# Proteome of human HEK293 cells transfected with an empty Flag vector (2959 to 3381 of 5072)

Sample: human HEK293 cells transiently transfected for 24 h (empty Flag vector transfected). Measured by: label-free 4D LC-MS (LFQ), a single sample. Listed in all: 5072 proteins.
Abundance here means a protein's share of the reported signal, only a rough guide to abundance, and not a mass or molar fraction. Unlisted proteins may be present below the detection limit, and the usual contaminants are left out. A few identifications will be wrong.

rank	gene	share (ppm)
2959	CD2AP	43
2960	LNPEP	43
2961	CCS	43
2962	MLST8	43
2963	TRMT61A	43
2964	ERCC6L	43
2965	PAF1	43
2966	SERPINB1	43
2967	BET1	43
2968	CENPM	43
2969	SMYD5	43
2970	UQCC1	43
2971	HGH1	43
2972	CWC27	43
2973	CPT2	43
2974	CDK11A/CDK11B	43
2975	GPATCH4	43
2976	INTS14	43
2977	DIDO1	43
2978	DYNLT1	43
2979	XPNPEP3	43
2980	ADD2	43
2981	SRP19	43
2982	FKBP9	43
2983	PIP4K2C	43
2984	BCS1L	43
2985	MON2	43
2986	MPZL1	43
2987	DYNC1LI2	43
2988	BRD8	43
2989	SACS	43
2990	STX12	43
2991	NDC1	43
2992	PCID2	43
2993	REEP4	43
2994	IKBKG	42
2995	SMAD3	42
2996	CDC123	42
2997	MAP4K4	42
2998	LRRC40	42
2999	CRK	42
3000	SEPTIN6	42
3001	MYO1B	42
3002	SLC35F6	42
3003	ACSL4	42
3004	NLN	42
3005	GLE1	42
3006	TMEM65	42
3007	ARL6IP4	42
3008	MRPL20	42
3009	C11orf98	42
3010	SNX17	42
3011	MDN1	42
3012	DCTN6	42
3013	SHKBP1	42
3014	GEMIN4	42
3015	DDX24	42
3016	DHX38	42
3017	HUS1	42
3018	SUPV3L1	42
3019	GPR89B/GPR89A	42
3020	CDK5	42
3021	ASRGL1	42
3022	FLOT1	42
3023	GPHN	42
3024	CDC20	42
3025	YJU2	42
3026	THEM6	42
3027	SUN1	42
3028	TMEM87A	42
3029	ANAPC7	42
3030	GMPPA	42
3031	H1-6	42
3032	SPG21	42
3033	NRAS	42
3034	MFGE8	41
3035	TMEM41B	41
3036	VKORC1L1	41
3037	APLP2	41
3038	VAMP8	41
3039	PPP6R2	41
3040	EXOC5	41
3041	NCK1	41
3042	ARID4B	41
3043	ITCH	41
3044	NOP53	41
3045	UBXN4	41
3046	TUBGCP4	41
3047	ALKBH5	41
3048	RPP40	41
3049	EIF4EBP2	41
3050	CDCA3	41
3051	PDCD2	41
3052	WDHD1	41
3053	SAP30BP	41
3054	SUZ12	41
3055	ITGA5	41
3056	PIK3C2A	41
3057	NQO1	41
3058	CDC23	41
3059	CEP170	41
3060	SCYL2	41
3061	SMAP2	41
3062	POLR2A	41
3063	LARP7	41
3064	CDC40	41
3065	PML	41
3066	XRCC1	41
3067	TMEM115	41
3068	GPC4	41
3069	SMARCAD1	41
3070	POU2F1	41
3071	STK10	41
3072	DHRS4/DHRS4L2	41
3073	MOV10	41
3074	PDCL	41
3075	PRPF3	41
3076	CLCC1	40
3077	EIF1AD	40
3078	DCP1A	40
3079	STXBP3	40
3080	ERLIN1	40
3081	UNG	40
3082	POLR1A	40
3083	PTK7	40
3084	PTGR1	40
3085	PPP3R1	40
3086	COA7	40
3087	ACSL1	40
3088	EXOC4	40
3089	TRAPPC4	40
3090	SYNE2	40
3091	PPP6R1	40
3092	YLPM1	40
3093	SLC12A2	40
3094	TAB1	40
3095	SHTN1	40
3096	OSGEP	40
3097	UBE2R2	40
3098	EXOC2	40
3099	NIBAN2	40
3100	COX15	40
3101	FAM136A	40
3102	OAS3	40
3103	SLC29A1	40
3104	GLTP	40
3105	SLC33A1	40
3106	SLC12A4	40
3107	DNAJB6	40
3108	SLC6A15	40
3109	TPX2	40
3110	GATAD2A	40
3111	NT5C2	40
3112	SLC25A17	40
3113	C11orf68	39
3114	PDIA5	39
3115	TRMT1	39
3116	GGA2	39
3117	POLE	39
3118	IBA57	39
3119	YTHDF3	39
3120	PAAF1	39
3121	CEP131	39
3122	KDSR	39
3123	NF1	39
3124	CD109	39
3125	PHF10	39
3126	RIMOC1	39
3127	AKT2	39
3128	CAMK1	39
3129	KLHL7	39
3130	PMVK	39
3131	PRKCA/PRKCB	39
3132	FMR1	39
3133	DCUN1D1	39
3134	STAMBP	39
3135	ASCC3	39
3136	ERGIC2	39
3137	HIF1AN	39
3138	GPAA1	39
3139	LLGL1	39
3140	ABLIM1	39
3141	FNTB	39
3142	NCR3LG1	39
3143	NAA20	39
3144	RNF149	39
3145	MBOAT7	39
3146	PBRM1	39
3147	PC	39
3148	C17orf75	39
3149	SMARCA1	39
3150	CIAO2B	39
3151	TMEM11	39
3152	CASP2	39
3153	PALLD	39
3154	USP22	39
3155	NARS2	39
3156	ACAA1	39
3157	NDUFA7	39
3158	CBS	39
3159	INTS1	38
3160	GBF1	38
3161	STX3	38
3162	PDPR	38
3163	SLC4A1AP	38
3164	TOR1B	38
3165	AKAP10	38
3166	DNASE2	38
3167	CCDC12	38
3168	GNAI1	38
3169	YAF2	38
3170	NEK7	38
3171	HECTD1	38
3172	DOP1A	38
3173	RBBP5	38
3174	SPTBN2	38
3175	BAIAP2L1	38
3176	EHMT1	38
3177	PIGT	38
3178	MARCHF5	38
3179	SH3KBP1	38
3180	RBM15	38
3181	DNAAF10	38
3182	RPRD1A	38
3183	VPS13C	38
3184	FN3KRP	38
3185	TAPBP	38
3186	TRAFD1	38
3187	EMC4	38
3188	DPF2	38
3189	HK2	38
3190	CBX8	38
3191	ZNF787	38
3192	SNX4	38
3193	NEDD1	38
3194	NXT1	38
3195	TEX264	38
3196	BNIP1	38
3197	GNB1L	38
3198	SGPL1	38
3199	RCOR1	38
3200	MAU2	38
3201	SEC24A	38
3202	CCDC117	38
3203	CRTC1	38
3204	GCFC2	38
3205	KIF2C	38
3206	PPP1R11	38
3207	USP47	38
3208	TRABD	38
3209	ACP2	38
3210	TFIP11	38
3211	GCHFR	38
3212	DCPS	37
3213	CFAP298	37
3214	DMAP1	37
3215	TRAPPC1	37
3216	CNOT2	37
3217	UPF3B	37
3218	SKIC2	37
3219	ARAP1	37
3220	PHKA2	37
3221	ANO6	37
3222	RAB11FIP1	37
3223	RIOX2	37
3224	WDR45B	37
3225	RNF214	37
3226	PJA2	37
3227	MFN2	37
3228	PSMG4	37
3229	GCA	37
3230	SMAD4	37
3231	NSUN5	37
3232	RELCH	37
3233	ZC3HC1	37
3234	GCDH	37
3235	EGFR	37
3236	MGME1	37
3237	SLC35A4	37
3238	GEMIN6	37
3239	STX6	37
3240	WDR73	37
3241	CLCN7	37
3242	IRAK1	37
3243	FN3K	37
3244	GTF3C3	37
3245	RIOK2	37
3246	GNE	37
3247	COMMD10	37
3248	GPALPP1	37
3249	NKAP	37
3250	TCF25	37
3251	HEATR5B	36
3252	EIF4ENIF1	36
3253	LPP	36
3254	COX20	36
3255	DERL2	36
3256	TP53BP1	36
3257	EPS8L2	36
3258	EEFSEC	36
3259	BIRC6	36
3260	AKAP1	36
3261	WAPL	36
3262	SLBP	36
3263	TRIP12	36
3264	RABGAP1	36
3265	TARBP2	36
3266	EIPR1	36
3267	PCNT	36
3268	OSBPL8	36
3269	CASP8	36
3270	POMP	36
3271	STX8	36
3272	TRMT2A	36
3273	WDR11	36
3274	FTO	36
3275	ARL2BP	36
3276	PPIL4	36
3277	SPECC1L	36
3278	UPP1	36
3279	CREBBP	36
3280	VMP1	36
3281	AMDHD2	36
3282	AURKB	36
3283	HMGCL	36
3284	AARSD1	36
3285	POLR1E	36
3286	TLE1	36
3287	ABCF3	36
3288	DAPK3	36
3289	AQR	36
3290	METTL13	36
3291	FNTA	36
3292	STK39	36
3293	ADAM10	36
3294	YIF1A	36
3295	REPS1	36
3296	DPP9	36
3297	NT5DC3	36
3298	ECSIT	36
3299	MZT2B	36
3300	DDX31	35
3301	FXN	35
3302	WDR55	35
3303	SORBS3	35
3304	GNB4	35
3305	GOLIM4	35
3306	CREB1	35
3307	WAC	35
3308	RAB34	35
3309	FAM91A1	35
3310	UTP25	35
3311	MNAT1	35
3312	CCZ1/CCZ1B	35
3313	MAD1L1	35
3314	COQ5	35
3315	PAK4	35
3316	SARS2	35
3317	NCS1	35
3318	SGTB	35
3319	ADPRS	35
3320	SPAG7	35
3321	NUDT12	35
3322	PLCB3	35
3323	KLHL42	35
3324	MLLT1	35
3325	DHX29	35
3326	DDX41	35
3327	NT5C3B	35
3328	DHX40	35
3329	MEMO1	35
3330	FNBP4	35
3331	UBE2Q1	35
3332	CHCHD6	35
3333	TRIM65	35
3334	BLOC1S3	35
3335	SHC1	35
3336	TCEAL4	35
3337	CYB5R1	35
3338	MPP1	35
3339	GAA	35
3340	RENBP	35
3341	MTIF2	35
3342	GON7	35
3343	CLASP2	35
3344	STX4	35
3345	CUX1	35
3346	MRPL13	34
3347	RTKN	34
3348	KIF1A	34
3349	MORF4L1	34
3350	POGLUT2	34
3351	CHEK2	34
3352	WDR6	34
3353	IL6ST	34
3354	AURKA	34
3355	RBBP9	34
3356	PIP4P1	34
3357	SUN2	34
3358	PRNP	34
3359	DNAJC21	34
3360	ALDH6A1	34
3361	KIFC1	34
3362	ABCB10	34
3363	LSG1	34
3364	CUSTOS	34
3365	RPUSD2	34
3366	GPRC5C	34
3367	DESI2	34
3368	ZNF512	34
3369	SDF2	34
3370	SETD3	34
3371	PTPN9	34
3372	MARK2	34
3373	AAMDC	34
3374	USP48	34
3375	EFHD1	34
3376	XRN1	34
3377	LRRC57	34
3378	NACC1	34
3379	PIK3C3	34
3380	CRNKL1	34
3381	MAP2K4	34